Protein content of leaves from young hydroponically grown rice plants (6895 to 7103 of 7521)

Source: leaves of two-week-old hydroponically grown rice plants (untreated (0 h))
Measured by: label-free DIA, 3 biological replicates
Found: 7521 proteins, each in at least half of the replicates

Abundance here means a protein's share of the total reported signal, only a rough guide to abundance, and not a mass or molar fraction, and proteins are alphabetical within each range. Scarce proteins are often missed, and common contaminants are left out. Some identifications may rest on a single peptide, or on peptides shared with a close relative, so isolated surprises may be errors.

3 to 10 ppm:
ARD1, Acireductone dioxygenase 1
B1090H08.30, Cytochrome b-561
B1104G07.4-2, Uncharacterized protein
BAT1, Amino-acid permease BAT1 homolog
CERK1, Chitin elicitor receptor kinase 1
CIPK19, CBL-interacting protein kinase 19
CLPD2, Chaperone protein ClpD2, chloroplastic
CSLD2, Cellulose synthase-like protein D2
CYCH1-1, Cyclin-H1-1
CYP71Z6/CYP71Z7, Ent-isokaurene C2/C3-hydroxylase
D3, F-box/LRR-repeat MAX2 homolog
EXPB18/EXPB15, Expansin-B18
FH13, Formin-like protein 13
HSFC2B, Heat stress transcription factor C-2b
KIN12E, Kinesin-like protein KIN-12E
LAC7, Laccase-7
LOC_Os04g38630, ATP-dependent RNA helicase SUV3L, mitochondrial
LOC_Os10g38314, Glutathione S-transferase
LOC_Os11g07490, Os11g0176100 protein
LOC_Os11g09310, Os11g0199600 protein
LOC_Os11g16430, Diphthamide biosynthesis protein 2
LOC_Os11g26570, Embryogenic-cell protein 40 (Ecp40)
LOC_Os12g27690, JmjC domain-containing protein
MAP70.2, Microtubule-associated protein 70-2
nad1, NADH-ubiquinone oxidoreductase chain 1
OJ1008_E09.124, Os07g0541900 protein
OJ1008_F08.16, RanBPM-like
Os01g0111400, Os01g0111400 protein
Os01g0166700, Os01g0166700 protein
Os01g0176000, Glycosyltransferase
Os01g0184800, Os01g0184800 protein
Os01g0205600, Carnitine racemase-like
Os01g0208600, SCAR-like protein 2
Os01g0227200, non-specific serine/threonine protein kinase
Os01g0229200, Os01g0229200 protein
Os01g0572300, Os01g0572300 protein
Os01g0589300, Os01g0589300 protein
Os01g0593500, Os01g0593500 protein
Os01g0595600, Hydrolase-like
Os01g0693900, Peptidyl-tRNA hydrolase, mitochondrial
Os01g0715800, Os01g0715800 protein
Os01g0742000, Os01g0742000 protein
Os01g0744400, Golgin-84
Os01g0750600, non-specific serine/threonine protein kinase
Os01g0770500, Cobalt transport ATP-binding protein cbiO
Os01g0796500, Os01g0796500 protein
Os01g0812050, Os01g0812050 protein
Os01g0907300, Os01g0907300 protein
Os01g0924400, Os01g0924400 protein
Os01g0948500, Armadillo repeat-containing protein-like
Os01g0973300, Os01g0973300 protein
Os02g0108400, Os02g0108400 protein
Os02g0190300, Putative multidrug resistance protein
Os02g0192400, Os02g0192400 protein
Os02g0198900, Os02g0198900 protein
Os02g0290300, Os02g0290300 protein
Os02g0460200, Flowering-promoting factor 1-like protein 3
Os02g0533200, Os02g0533200 protein
Os02g0557100, NTGP4
Os02g0573200, Cryptochrome 1a
Os02g0592200, Os02g0592200 protein
Os02g0677700, Zinc finger CCCH domain-containing protein 17
Os02g0734800, 33 kDa secretory protein-like
Os02g0763200, Fucosyltransferase
Os02g0804400, Os02g0804400 protein
Os02g0817200, Actin-related protein 2/3 complex subunit
Os03g0150200, Os03g0150200 protein
Os03g0165300, Os03g0165300 protein
Os03g0202001, Adenylyl-sulfate kinase
Os03g0211900, Os03g0211900 protein
Os03g0307000, Os03g0307000 protein
Os03g0335600, valine--tRNA ligase
Os03g0388100, ATPase
Os03g0401200, Heat shock protein
Os03g0802300, Os03g0802300 protein
Os03g0832200, Calreticulin
Os03g0850900, Basic blue copper protein
Os04g0105000, Os04g0105000 protein
Os04g0179100, OSJNBa0052P16.8 protein
Os04g0437600, Os04g0437600 protein
Os04g0585600, OSJNBa0013K16.11 protein
Os04g0603000, glucose-6-phosphate 1-epimerase
Os04g0609600, Probable protein phosphatase 2C 44
Os04g0692800, Os04g0692800 protein
Os05g0176600, Os05g0176600 protein
Os05g0256000, Eukaryotic translation initiation factor 3 subunit I
Os05g0341600, Ras-related protein Rab-21
Os05g0348100, Os05g0348100 protein
Os05g0509900, Os05g0509900 protein
Os05g0515200, Cytochrome P450
Os05g0529700, Os05g0529700 protein
Os06g0109000, Os06g0109000 protein
Os06g0154600, 7,8-dihydroneopterin aldolase
Os06g0297700, Os06g0297700 protein
Os06g0632700, Os06g0632700 protein
Os06g0639500, Os06g0639500 protein
Os06g0646000, Methyltransferase-like
Os06g0705500, Os06g0705500 protein
Os07g0417600, Os07g0417600 protein
Os07g0557700, Os07g0557700 protein
Os07g0581000, Os07g0581000 protein
Os07g0662800, Os07g0662800 protein
Os08g0104700, 1-phosphatidylinositol-3-phosphate 5-kinase
Os08g0109100, Os08g0109100 protein
Os08g0135800, Zinc finger CCCH domain-containing protein 55
Os08g0223700, Os08g0223700 protein
Os08g0333000, Os08g0333000 protein
Os08g0478466, DNA-binding protein-like
Os08g0526400, Os08g0526400 protein
Os08g0556000, YTH domain-containing family protein
Os08g0556200, 7,8-dihydroneopterin aldolase
Os09g0115600, MAP3K protein kinase-like protein
Os09g0363700, Os09g0363700 protein
Os09g0460700, Os09g0460700 protein
Os09g0460800, Os09g0460800 protein
Os09g0482900, Glycosyltransferase
Os09g0484900, Os09g0484900 protein
Os09g0544000, Putrescine hydroxycinnamoyltransferase
Os10g0471400, Os10g0471400 protein
Os10g0508600, Os10g0508600 protein
Os10g0510400, Methyltransferase
Os10g0558750, Os10g0558750 protein
Os11g0103700, Os11g0103700 protein
Os11g0138600, Os11g0138600 protein
Os11g0148400, Os11g0148400 protein
Os11g0528300, Os11g0528300 protein
Os12g0149900, Os12g0149900 protein
Os12g0194800, Os12g0194800 protein
Os12g0579000, Os12g0579000 protein
Os12g0596900, Os12g0596900 protein
Os12g0626500, Os12g0626500 protein
Os12g0641100, Os12g0641100 protein
OSJNBa0004L11.18, Eukaryotic peptide chain release factor subunit 1-3 (ERF1-3)
OSJNBa0010K08.6, Uncharacterized protein
OSJNBa0015N08.27, Uncharacterized protein
OSJNBa0040I22.26, Uncharacterized protein
OSJNBa0060B20.14, OSJNBa0060B20.14 protein
OSJNBa0065F09.14, Carboxypeptidase
OSJNBa0094F01.12, tryptophan synthase
OSJNBb0027B08.11, Os03g0831100 protein
OSJNBb0032E06.5, OSJNBb0032E06.5 protein
OSJNBb0081B07.6, Chloroplast RNA processing protein
OsJ_00766, Uncharacterized protein
OsJ_00971, D-isomer specific 2-hydroxyacid dehydrogenase NAD-binding domain-containing protein
OsJ_01092, WRKY domain-containing protein
OsJ_01607, Transcription initiation factor TFIID subunit 13
OsJ_02091, 1,3-beta-glucan synthase
OsJ_04013, Coatomer subunit zeta
OsJ_04901, ribonuclease P
OsJ_05106, Uncharacterized protein
OsJ_05464, Uncharacterized protein
OsJ_06712, DNA topoisomerase
OsJ_07073, Myosin heavy chain
OsJ_07880, HMG box domain-containing protein
OsJ_08022, Uncharacterized protein
OsJ_09824, Calcium-transporting ATPase
OsJ_10288, PWI domain-containing protein
OsJ_10431, Uncharacterized protein
OsJ_13865, Glycosyltransferase family 92 protein
OsJ_14695, UMP kinase
OsJ_15322, Uncharacterized protein
OsJ_16101, CWF21 domain-containing protein
OsJ_16397, OSJNBa0033G05.21 protein
OsJ_16466, Uncharacterized protein
OsJ_17223, Receptor-like protein kinase
OsJ_17946, Uncharacterized protein
OsJ_17950, Anaphase-promoting complex subunit 4-like WD40 domain-containing protein
OsJ_20259, MPN domain-containing protein
OsJ_21404, Phospholipid-transporting ATPase
OsJ_22832, Nucleolar GTP-binding protein 1
OsJ_25733, non-specific serine/threonine protein kinase
OsJ_26297, NB-ARC domain-containing protein
OsJ_26551, Plasma membrane ATPase
OsJ_26610, ADP-ribosylation factor-like protein 1
OsJ_27920, non-specific serine/threonine protein kinase
OsJ_28250, Peroxisomal ATPase PEX1
OsJ_28666, Histone deacetylase
OsJ_30830, RRM domain-containing protein
OsJ_30927, RAB6-interacting golgin
OsJ_31965, Uncharacterized protein
OsJ_32352, Uncharacterized protein
OsJ_32581, VQ domain-containing protein
OsJ_33861, Ubiquitin carboxyl-terminal hydrolase
OsJ_34095, No exine formation 1
OsJ_34175, Uncharacterized protein
OsJ_35287, TLDc domain-containing protein
OsJ_35527, CCR4-NOT transcription complex subunit 11
OsJ_35562, Small ribosomal subunit protein mS23
OsJ_35657, Sec39 domain-containing protein
OsJ_36177, Uncharacterized protein
OsJ_36515, Phosphoinositide phospholipase C
P0020E09.2, Multidrug resistance protein 1 homolog
P0406E03.14-1, GDSL-motif lipase/hydrolase-like
P0407A09.6-1, Os02g0614500 protein
P0470D12.116, Os07g0671100 protein
P0473C09.107, ATP-binding cassette, sub-family B, member 10
P0474G09.135, Os07g0125000 protein
P0526E12.28-2, Hydrolase-like
P0671B11.19-1, MCB2 protein
P0683F12.6, Os05g0126200 protein
P0700D12.130, Chitinase
R40G3, Ricin B-like lectin R40G3
ROC8, Homeobox-leucine zipper protein ROC8
RPA2B, Replication protein A 32 kDa subunit B
SAPK1, Serine/threonine-protein kinase SAPK1
SERK4, LRR receptor kinase SERK2
SPL13, Squamosa promoter-binding-like protein 13
TPK2, Thiamine pyrophosphokinase 2
XAT3, Alpha-1,3-arabinosyltransferase XAT3